## mtb12 (Low molecular weight antigen MTB12), Mycobacterium tuberculosis [P9WIN7]

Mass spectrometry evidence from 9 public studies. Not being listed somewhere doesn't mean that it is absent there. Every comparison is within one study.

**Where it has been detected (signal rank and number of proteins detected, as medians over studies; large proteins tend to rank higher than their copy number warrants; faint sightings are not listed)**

- cultured cells; #410 of 2100 (8 studies, middle half 66 to 590)

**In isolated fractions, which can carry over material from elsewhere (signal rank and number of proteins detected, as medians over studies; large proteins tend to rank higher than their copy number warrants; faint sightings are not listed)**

- cultured cells, culture medium; #120 of 760 (2 studies, 22 to 220)

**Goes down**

- cell lysate of Mycobacterium tuberculosis clinical isolate S169 cultures; acid stress pH 4.5 vs pH 6.5: 1.6× (n=3)